Phenazine biosynthesis like protein domain containing (PBLD) in Sus scrofa

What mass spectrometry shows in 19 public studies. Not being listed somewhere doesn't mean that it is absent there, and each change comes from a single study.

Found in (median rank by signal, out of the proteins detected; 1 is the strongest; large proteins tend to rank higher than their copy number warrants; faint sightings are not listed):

* kidney: rank 340 of 3300 (1 study)
* liver: rank 460 of 3700 (2 studies, 270 to 650)
* ileum: rank 990 of 3300 (1 study)
* sperm: rank 700 of 1300 (1 study)
* heart: rank 980 of 2400 (1 study)
* right atrium: rank 1500 of 5200 (1 study)
* fermented sausage (Sus scrofa with Lactococcus lactis): rank 950 of 1900 (1 study)
* left atrium: rank 1600 of 5200 (1 study)
* duodenum: rank 1300 of 3500 (1 study)
* right ventricle: rank 1600 of 5000 (1 study)
* left ventricle: rank 1700 of 5000 (1 study)
* heart left ventricle: rank 1600 of 3500 (1 study)
* skeletal muscle: rank 1500 of 3000 (1 study)
* pancreas: rank 2500 of 6500 (2 studies, 2100 to 3000)
* cerebral cortex: rank 2400 of 4600 (1 study)
* longissimus dorsi muscle: rank 2800 of 5100 (1 study)
* endometrium: rank 3000 of 5100 (1 study)
* pituitary gland: rank 3500 of 6400 (1 study)
* caudate nucleus: rank 3500 of 5100 (1 study)
* pancreatic ductal organoids: rank 5000 of 8300 (1 study)

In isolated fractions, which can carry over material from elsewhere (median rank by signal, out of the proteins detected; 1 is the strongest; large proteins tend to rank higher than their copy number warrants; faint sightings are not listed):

* kidney, cytosol: rank 150 of 1600 (1 study)
* liver, cytosol: rank 170 of 1300 (1 study)
* liver, microsomes: rank 410 of 1800 (1 study)

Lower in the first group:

* 240 days vs 60 days of age, in backfat of Ningxiang barrow pigs: 1.8× (n=3)